# Whole-larva proteome of Drosophila melanogaster mtDNA mutators rescued by heterozygous atg2 loss versus mutators alone

Larvae homozygous for the proofreading-deficient mtDNA polymerase allele (POLγ D263A) normally die at the third instar. Removing one copy of atg2, which is needed to form autophagosomes, lets them survive. This runs against the usual view that autophagy protects by clearing damaged mitochondria: the study concludes that excessive autophagy contributes to the mutators' lethality. Whole third-instar larvae of these rescued mutators were compared with unrescued mutator larvae.

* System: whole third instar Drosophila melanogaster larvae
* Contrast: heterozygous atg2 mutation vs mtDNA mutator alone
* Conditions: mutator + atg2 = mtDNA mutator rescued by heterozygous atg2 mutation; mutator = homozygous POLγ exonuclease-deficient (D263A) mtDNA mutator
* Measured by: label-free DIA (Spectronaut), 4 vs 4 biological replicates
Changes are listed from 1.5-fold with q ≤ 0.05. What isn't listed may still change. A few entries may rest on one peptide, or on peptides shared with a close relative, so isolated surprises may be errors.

Of 5152 proteins tested, 195 were higher and 133 lower in “mutator + atg2” than in “mutator”.

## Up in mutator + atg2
symbol,protein_name,fold_change,same_direction_in
PPO3,Phenoloxidase 3,14×,3/3
Dmel\CG2772,Lipase,5.1×,4/4
mRpL2,Mitochondrial ribosomal protein L2,5×,4/4
ATPsynbetaL,ATP synthase subunit beta,4.7×,4/4
Dmel\CG11030,FI04466p,4.7×,4/4
CG32669,Putative sodium-dependent multivitamin transporter,4.6×,4/4
Ankrd11,"Uncharacterized protein, isoform B",4.2×,4/4
Dmel\CG17776,GEO10196p1,4.2×,4/4
mRpL36,Ribosomal protein,4.2×,4/4
Npc2c,Niemann-Pick type C-2c,4×,4/4
Dmel\CG6283,RE56633p,4×,4/4
Mal-A4,alpha-glucosidase,3.9×,4/4
Dmel\CG8664,LP09593p,3.6×,4/4
Dmel\CG15533,Sphingomyelin phosphodiesterase,3.3×,4/4
Mal-A3,Maltase A3,3.3×,4/4
Dmel\CG10560,GH11066p,3.3×,4/4
Ufsp1,Probable Ufm1-specific protease 1,3.2×,3/3
exu,Maternal protein exuperantia,3.2×,4/4
Dmel\CG10184,LD34157p,3×,4/4
Dmel\CG17107,GEO11429p1,3×,4/4
Mal-A2,Maltase A2,2.9×,4/4
mRpS25,Small ribosomal subunit protein mS25,2.8×,4/4
Trs20,Probable trafficking protein particle complex subunit 2,2.8×,4/4
Ugp,UTP--glucose-1-phosphate uridylyltransferase,2.7×,4/4
Dmel\CG13063,GEO11545p1,2.6×,4/4
Dmel\CG1941,Acyltransferase,2.6×,4/4
ninaD,FI02050p,2.6×,4/4
Cables1,"Uncharacterized protein, isoform B",2.6×,4/4
Amy-p,Alpha-amylase A,2.6×,4/4
Dmel\CG7724,GH25466p,2.5×,4/4
EMC5,Membrane magnesium transporter,2.5×,4/4
LManIV,Alpha-mannosidase,2.5×,4/4
BcDNA:RH68528,RH68528p,2.5×,4/4
Dmel\CG10597,Uncharacterized protein,2.4×,4/4
Dus2,"Dihydrouridine synthase 2, isoform A",2.4×,4/4
DS00941.11,CG33306 protein,2.4×,4/4
Cyp6d5,Probable cytochrome P450 6d5,2.3×,4/4
Sptz,Zinc finger FYVE domain-containing protein 26 homolog,2.3×,4/4
Cda4,Chitin deacetylase-like 4,2.3×,4/4
Atg8b,"Autophagy-related 8b, isoform A",2.3×,4/4
Dmel\CG5114,GM02567p,2.3×,4/4
Acox57D-p,Acyl-coenzyme A oxidase,2.3×,4/4
Acbp5,Acyl-CoA binding protein 5,2.3×,4/4
serp,FI03450p,2.3×,4/4
BcDNA:RE63063,GEO12576p1,2.3×,4/4
Dmel\CG13605,LP20373p,2.2×,4/4
Oda,Ornithine decarboxylase antizyme,2.2×,4/4
Mterf4,RE18748p,2.2×,4/4
rho-4,Rhomboid-4,2.2×,4/4
tfc,RE15268p,2.2×,4/4
Dmel\CG17477,Peptidase S1 domain-containing protein,2.2×,4/4
mRpL17,Large ribosomal subunit protein bL17m,2.2×,4/4
RpS27A,Ubiquitin-ribosomal protein eS31 fusion protein,2.1×,4/4
Dmel\CG34331,"Uncharacterized protein, isoform B",2.1×,4/4
Cchl,Holocytochrome c-type synthase,2.1×,4/4
Pex5,Peroxisomal targeting signal 1 receptor,2.1×,4/4
mRpL34,Large ribosomal subunit protein bL34m,2.1×,4/4
Dmel\CG17855,IP09645p,2.1×,4/4
Cyp6a14,Probable cytochrome P450 6a14,2×,4/4
Heatr5,HEAT repeat-containing protein 5A,2×,4/4
Cyp6a20,Probable cytochrome P450 6a20,2×,4/4
Cyt-b5-r,Cytochrome b5-related protein,2×,4/4
Cox10,"Protoheme IX farnesyltransferase, mitochondrial",2×,4/4
Hacl,2-hydroxyacyl-CoA lyase,2×,4/4
Cyp6w1,Probable cytochrome P450 6w1,2×,4/4
CRIF,Large ribosomal subunit protein mL64,2×,4/4
Dmel\CG11151,GEO07753p1,2×,4/4
Dmel\CG12560,IP09231p,1.9×,4/4
CG14818,UPF0184 protein CG14818,1.9×,4/4
Alp12,alkaline phosphatase,1.9×,4/4
anon-AE003828.1,5-hydroxyisourate hydrolase,1.9×,4/4
mRpL1,Large ribosomal subunit protein uL1m,1.9×,4/4
cni,Protein cornichon,1.9×,4/4
CG2640,GH28833p,1.9×,4/4
Dmel\CG32483,Retinoid-inducible serine carboxypeptidase,1.9×,4/4
Dmel\CG6830,RE03989p,1.9×,4/4
Dmel\CG6055,RE43931p,1.9×,4/4
Dmel\CG34316,IP17226p,1.9×,4/4
Dmel\CG9782,RE04467p,1.9×,4/4
Dmel\CG9512,GH11762p,1.9×,4/4
mRpS16,Small ribosomal subunit protein bS16m,1.9×,4/4
EG:63B12.11,GEO02601p1,1.9×,4/4
Yeti,Craniofacial development protein 1,1.9×,4/4
Moca-cyp,peptidylprolyl isomerase,1.9×,4/4
Vha100-4,V-type proton ATPase subunit a,1.9×,4/4
Dmel\CG5376,Uncharacterized protein,1.9×,4/4
kri,Uracil phosphoribosyltransferase homolog,1.8×,4/4
Cyp9b2,Cytochrome P450 9b2,1.8×,4/4
CG13665,CHK kinase-like domain-containing protein,1.8×,4/4
CG11740,RE08932p,1.8×,4/4
mRpL38,Large ribosomal subunit protein mL38,1.8×,4/4
Cyp4d14,Probable cytochrome P450 4d14,1.8×,4/4
CG17726,"Protein arginine methyltransferase NDUFAF7 homolog, mitochondrial",1.8×,4/4
Yqy,SD10554p,1.8×,4/4
mRpL50,Large ribosomal subunit protein mL50,1.8×,4/4
Nepl10,Neprilysin-like 10,1.8×,4/4
Vha16-1,V-type proton ATPase 16 kDa proteolipid subunit c,1.8×,4/4
Cyp6a21,Probable cytochrome P450 6a21,1.8×,4/4
BcDNA:RE30174,CG16985 protein,1.8×,4/4
Dmel\CG17597,propanoyl-CoA C-acyltransferase,1.8×,4/4
Acox1,Acyl-coenzyme A oxidase 1,1.8×,4/4
ND-13B,NADH dehydrogenase (Ubiquinone) 13 kDa B subunit,1.8×,4/4
TBPH,TAR DNA-binding protein 43,1.8×,4/4
Dmel\CG5934,GEO08385p1,1.8×,4/4
Alp6,Alkaline phosphatase,1.8×,4/4
Obp83g,GEO07581p1,1.8×,4/4
Alp5,Alkaline phosphatase,1.8×,4/4
PGRP-SA,Peptidoglycan-recognition protein SA,1.8×,4/4
CAH1,Carbonic anhydrase,1.7×,4/4
Srx,Sulfiredoxin,1.7×,4/4
mRpL47,Large ribosomal subunit protein uL29m,1.7×,4/4
Dmel\CG7460,"Uncharacterized protein, isoform B",1.7×,4/4
Dmel\CG2065,NADP-retinol dehydrogenase,1.7×,4/4
Sec61beta,Protein transport protein Sec61 subunit beta,1.7×,4/4
Dmel\CG2681,RING-type E3 ubiquitin transferase,1.7×,4/4
Cyp6a8,Cytochrome P450 6a8,1.7×,4/4
Las,"Lipoyl synthase, mitochondrial",1.7×,4/4
elm,"Ethanol sensitive with low memory, isoform A",1.7×,4/4
Gcat,"2-amino-3-ketobutyrate coenzyme A ligase, mitochondrial",1.7×,4/4
Ranbp21,LD26789p,1.7×,4/4
verm,"Vermiform, isoform I",1.7×,4/4
Gabat,(S)-3-amino-2-methylpropionate transaminase,1.7×,4/4
mRpL27,Large ribosomal subunit protein bL27m,1.7×,4/4
Dmel\CG7966,Methanethiol oxidase,1.7×,4/4
Cyp6a2,Cytochrome P450 6a2,1.7×,4/4
bonsai,Small ribosomal subunit protein uS15m,1.7×,4/4
MCPH1,"Microcephalin, isoform A",1.7×,4/4
Dmel\CG13962,"Uncharacterized protein, isoform A",1.7×,4/4
sut1,LD44652p,1.7×,4/4
CG10727,"Uncharacterized protein, isoform A",1.7×,4/4
Jhbp1,Juvenile hormone binding protein 1,1.7×,4/4
ND-AGGG,GEO11417p1,1.7×,4/4
Neb-cGP,"Neb-cGP, isoform A",1.7×,4/4
GstD7,Glutathione S-transferase D7,1.7×,4/4
Acat1,"Acetyl-CoA acetyltransferase 1, isoform A",1.7×,4/4
teq,"Tequila, isoform G",1.6×,4/4
UQCR-14,Cytochrome b-c1 complex subunit 7,1.6×,4/4
ND-ACP,"Acyl carrier protein, mitochondrial",1.6×,4/4
ORY,Occludin-Related Y,1.6×,4/4
mRpL39,Large ribosomal subunit protein mL39,1.6×,4/4
Dmel\CG6178,Luciferin 4-monooxygenase,1.6×,4/4
bbc,diacylglycerol cholinephosphotransferase,1.6×,4/4
Miox,Inositol oxygenase,1.6×,4/4
mRpL44,Large ribosomal subunit protein mL44,1.6×,4/4
Cyp4ac1,Probable cytochrome P450 4ac1,1.6×,4/4
cu,Nocturnin,1.6×,4/4
CG15018,LP22879p,1.6×,4/4
Dmel\CG11309,GH24315p,1.6×,4/4
SmydA-8,"SET domain-containing protein SmydA-8, isoform B",1.6×,4/4
fwe,Calcium channel flower,1.6×,4/4
mRpL22,Large ribosomal subunit protein uL22m,1.6×,4/4
dnd,ADP-ribosylation factor-like protein 3,1.6×,4/4
Dmel\CG33635,Vesicle transport protein,1.6×,4/4
CG1161,Uncharacterized protein CG1161,1.6×,4/4
MICU1,"Calcium uptake protein 1 homolog, mitochondrial",1.6×,4/4
Fatp1,long-chain-fatty-acid--CoA ligase,1.6×,4/4
mRpS31,Small ribosomal subunit protein mS31,1.6×,4/4
ND-B18,NADH dehydrogenase [ubiquinone] 1 beta subcomplex subunit 7,1.6×,4/4
sordd2,RING-type E3 ubiquitin transferase,1.6×,4/4
Daao1,RE49860p,1.6×,4/4
mthl12,Probable G-protein coupled receptor Mth-like 12,1.6×,4/4
mRpL23,Large ribosomal subunit protein uL23m,1.6×,4/4
Scp2,Calcium-binding protein,1.6×,4/4
ScpX,Sterol carrier protein 2,1.6×,4/4
mRpL4,Large ribosomal subunit protein uL4m,1.6×,4/4
Dmel\CG8927,"Uncharacterized protein, isoform C",1.6×,4/4
Dmel\CG9993,Uncharacterized protein,1.6×,4/4
mRpS28,FI07234p,1.6×,4/4
mRpL55,Large ribosomal subunit protein mL55,1.6×,4/4
Dmel\CG8360,Cytidine deaminase,1.6×,4/4
Idi,isopentenyl-diphosphate Delta-isomerase,1.5×,4/4
Fatp3,Very long-chain fatty acid transport protein,1.5×,4/4
Indy,Protein I'm not dead yet,1.5×,4/4
Ldsdh1,Short-chain dehydrogenase/reductase 3,1.5×,4/4
mRpL18,Large ribosomal subunit protein uL18m,1.5×,4/4
ema,Protein CLEC16A homolog,1.5×,4/4
mRpL16,Large ribosomal subunit protein uL16m,1.5×,4/4
LD30049,LD30049p,1.5×,4/4
mino,MIP21506p,1.5×,4/4
mge,Mitochondrial import receptor subunit TOM22 homolog,1.5×,4/4
Jheh2,Epoxide hydrolase,1.5×,4/4
Bcat,Branched-chain-amino-acid aminotransferase,1.5×,4/4
GstE10,"Glutathione S transferase E10, isoform A",1.5×,4/4
Dmel\CG11158,RH22417p,1.5×,4/4
Mtl,AT17867p,1.5×,4/4
sun,Protein stunted,1.5×,4/4
ReepB,Receptor expression-enhancing protein,1.5×,4/4

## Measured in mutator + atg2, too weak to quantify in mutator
gene,protein_name,replicates_detected
Dmel\CG7458,FI24011p1,4/4
CG15780,IP03738p,4/4
Dmel\CG9988,FI09337p,4/4
l(2)10685,NOL1/NOP2/Sun domain family member 4,4/4
EG:171E4.4,GEO08311p1,4/4
mRpL10,Large ribosomal subunit protein uL10m,4/4
SmydA-2,"SET and MYND domain containing, arthropod-specific, member 2",4/4
Dmel\CG6295,RE23868p,4/4

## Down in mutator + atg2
gene,name,fold_change,same_direction_in
Dmel\CG43402,MIP12608p,13×,4/4
betaGlu,Beta-glucuronidase,11×,4/4
BomBc3,"Bomanin bicipital 3, isoform A",9.8×,4/4
Map205,205 kDa microtubule-associated protein,8.4×,4/4
trio,"Trio, isoform A",8×,4/4
GH05741,Carboxylic ester hydrolase,6.7×,4/4
Dmel\CG3071,U3 small nucleolar RNA-associated protein 15 homolog,6.6×,4/4
IMPPP,,5.6×,4/4
yellow-f,L-dopachrome tautomerase yellow-f,4.5×,4/4
CG7194,Cyclic GMP-AMP synthase-like protein,4.3×,2/2
Gbp1,GEO12066p1,4.2×,4/4
Dmel\CG7888,GH09436p,3.5×,3/3
CG3591,Uncharacterized protein,3.5×,4/4
Dmel\CG11893,IP11926p,3.4×,4/4
HDC06631,Peptidase S1 domain-containing protein,3.1×,4/4
CG33295,FI01864p,3.1×,4/4
Hsp67Ba,Heat shock protein 67B1,2.9×,4/4
Dmel\CG32564,LD43171p,2.8×,4/4
Bbd,"Uncharacterized protein, isoform A",2.8×,4/4
Dmel\CG14963,LP21536p,2.7×,4/4
betaTub60D,Tubulin beta chain,2.6×,4/4
SPH93,Phenoloxidase-activating factor 2,2.5×,4/4
NLaz,Apolipoprotein D,2.5×,4/4
S2P,Membrane-bound transcription factor site-2 protease,2.5×,4/4
Dscam1,"Down syndrome cell adhesion molecule 1, isoform AR",2.4×,4/4
Dmel\CG1136,GH27759p,2.3×,4/4
sha,"Shavenoid, isoform C",2.3×,4/4
Spn42Dd,Serine protease inhibitor 42Dd,2.3×,4/4
BI-1,Bax inhibitor 1,2.3×,4/4
NimC1,"Nimrod C1, isoform A",2.3×,4/4
Ku80,ATP-dependent DNA helicase II subunit 2,2.2×,4/4
PH4alphaSG1,procollagen-proline 4-dioxygenase,2.2×,4/4
CT28495,GH22994p,2.2×,4/4
BcDNA:GH05731,GH05731p,2.2×,3/3
CG32590,BLOC-1-related complex subunit 8 homolog,2.2×,4/4
Dmel\CG13722,Uncharacterized protein,2.1×,4/4
Tsf1,Transferrin,2.1×,4/4
Gld,"Glucose dehydrogenase [FAD, quinone]",2.1×,4/4
GstO3,Glutathione S transferase O3,2.1×,4/4
krz,Kurtz arrestin,2×,4/4
Jupiter,Microtubule-associated protein Jupiter,2×,4/4
Dmel\CG9917,FI17510p1,2×,4/4
cer,Crammer,2×,4/4
Gns,SD21168p,2×,4/4
Cpr47Eb,Cuticular protein 47Eb,1.9×,4/4
vsg,"Visgun, isoform E",1.9×,4/4
l(2)gd1,Coiled-coil and C2 domain-containing protein 1-like,1.9×,4/4
Ipp,Inositol polyphosphate 1-phosphatase,1.9×,4/4
Dmel\CG13117,GEO07195p1,1.9×,4/4
Dmel\CG17574,GEO13417p1,1.9×,4/4
CHKov2,CHK domain ov2,1.9×,4/4
Dmel\CG10912,GH07575p,1.9×,4/4
AnxB11,Annexin B11,1.9×,4/4
fax,Failed axon connections,1.8×,4/4
sn,Protein singed,1.8×,4/4
CG13013,GH04692p,1.8×,4/4
cold,UPAR/Ly6 domain-containing protein cold,1.8×,4/4
Ect3,Beta-galactosidase,1.8×,4/4
Ccm3,Cerebral cavernous malformation 3,1.8×,4/4
mod,DNA-binding protein modulo,1.8×,4/4
yellow-c,Protein yellow,1.8×,4/4
CG2909,ADP-ribosylarginine hydrolase CG2909,1.8×,4/4
aay,Phosphoserine phosphatase,1.8×,4/4
nw,"Narrow, isoform E",1.8×,4/4
Dmel\CG2233,GH20802p,1.8×,4/4
Cpr12A,Cuticular protein 12A,1.8×,4/4
Damm,Daydream,1.8×,4/4
He,"Hemese, isoform B",1.7×,4/4
kay,"Transcription factor kayak, isoforms D/sro",1.7×,4/4
Dmel\CG32695,Drosophila melanogaster dromepin-6 mRNA,1.7×,4/4
Spn42De,"Serpin 42De, isoform B",1.7×,4/4
Ppt1,Palmitoyl-protein thioesterase 1,1.7×,4/4
Spn88Ea,Serine protease inhibitor 88Ea,1.7×,4/4
Dmel\CG18135,"Uncharacterized protein, isoform E",1.7×,4/4
Dmel\CG6891,Coactosin-like protein,1.7×,4/4
CtsF,Cathepsin F,1.7×,4/4
GstE1,GH14654p,1.7×,4/4
mfas,MIP15217p,1.7×,4/4
Ctl1,Choline transporter-like 1,1.7×,4/4
CG14985-RB,MIP19557p,1.7×,4/4
Dmel\CG6933,LP24295p,1.7×,4/4
BcDNA:RE21592,Uncharacterized protein,1.7×,4/4
Tsp42Ei,Tetraspanin,1.7×,3/3
Dmel\CG43175,"Uncharacterized protein, isoform A",1.7×,4/4
Dif,Dorsal-related immunity factor Dif,1.7×,4/4
PH4alphaSG2,procollagen-proline 4-dioxygenase,1.7×,4/4
38C.55,Lysosomal Pro-X carboxypeptidase,1.7×,4/4
aspr,"Asperous, isoform B",1.7×,4/4
Dme_CG7627,FI20146p1,1.7×,4/4
cathD,Cathepsin D,1.7×,4/4
Dmel\CG13177,FI16906p1,1.6×,4/4
Swip-1,EF-hand domain-containing protein D2 homolog,1.6×,4/4
Dmel\CG11951,Aminopeptidase,1.6×,4/4
Tsp42Ee,Tetraspanin,1.6×,4/4
Lamtor5,Late endosomal/lysosomal adaptor and MAPK and MTOR activator 5,1.6×,4/4
CG4456,Rhodanese domain-containing protein CG4456,1.6×,4/4
Dmel\CG5773,CG5773 protein,1.6×,4/4
pod1,Coronin,1.6×,4/4
Dmel\CG8066,GEO08281p1,1.6×,4/4
mop,Myopic,1.6×,4/4
Dmel\CG1572,LD04844p,1.6×,4/4
Dmel\CG16953,GH12359p,1.6×,4/4
Spn77Ba,Serine protease inhibitor 77Ba,1.6×,4/4
cib,"Ciboulot, isoform A",1.6×,4/4
Snx21,"Sorting nexin 21, isoform B",1.6×,4/4
BG:DS01759.2,"Uncharacterized protein, isoform A",1.6×,4/4
Tmtc1,Protein O-mannosyl-transferase Tmtc1,1.6×,4/4
amls,UBX domain-containing protein 6,1.6×,4/4
Idgf1,Chitinase-like protein Idgf1,1.6×,4/4
Akap200,A-kinase anchor protein 200,1.6×,4/4
RPA2,CG9273 protein,1.6×,4/4
Vta1,Vacuolar protein sorting-associated protein VTA1 homolog,1.6×,4/4
hdly,"Hadley, isoform B",1.6×,4/4
Qsox2,Sulfhydryl oxidase,1.6×,4/4
Dhdds,Alkyl transferase,1.5×,4/4
cindr,"CIN85 and CD2AP related, isoform G",1.5×,4/4
Dmel\CG6310,AT03632p,1.5×,4/4
AnxB10,Annexin B10,1.5×,4/4
Dmel\CG34417,"Uncharacterized protein, isoform C",1.5×,4/4
Lamtor4,Ragulator complex protein LAMTOR4 homolog,1.5×,4/4
baf,Barrier-to-autointegration factor,1.5×,4/4
CAH2,carbonic anhydrase,1.5×,4/4
Fdx1,"Adrenodoxin-like protein 1, mitochondrial",1.5×,4/4
UbcE2H,Ubiquitin-conjugating enzyme E2 H,1.5×,4/4
Dmel\CG31769,RH26533p,1.5×,4/4
Dmel\CG5080,LD34147p,1.5×,4/4
Muc11A,Mucin 11A,1.5×,4/4
Ote,Otefin,1.5×,4/4
Npc2a,NPC intracellular cholesterol transporter 2 homolog a,1.5×,4/4
Acph-1,acid phosphatase,1.5×,4/4
Dmel\CG7191,HL01609p,1.5×,4/4
Vps2,RH72336p,1.5×,4/4

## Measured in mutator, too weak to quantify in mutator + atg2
symbol,protein,replicates_detected
Cyp28d2,Probable cytochrome P450 28d2,4/4

Gut digestive enzymes are higher in the rescued larvae (maltases Mal-A2, Mal-A3 and Mal-A4, alpha-amylase, the lipase CG2772), as are mitochondrial ribosomal proteins such as mRpL2, mRpL36 and mRpS25. Immune-related proteins that rise in mutators, such as BomBc3 and SPH93, fall again. Much of this shift is shared by mutators rescued through other genes and partly moves toward wild-type controls, so it reflects the rescued state more than an atg2-specific effect.